MRPS15 (Mitochondrial ribosomal protein S15), Chlorocebus sabaeus

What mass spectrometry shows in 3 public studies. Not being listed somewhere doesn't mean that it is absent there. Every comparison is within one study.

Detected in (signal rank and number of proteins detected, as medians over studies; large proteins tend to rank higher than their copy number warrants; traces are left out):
* COS-7 cells [#2400 of 7900 (1 study)]
* Vero E6 cells (Chlorocebus sabaeus with Severe acute respiratory syndrome coronavirus 2) [#2400 of 5300 (2 studies, 2000 to 2800)]
* Vero E6 cells [#3000 of 6100 (1 study)]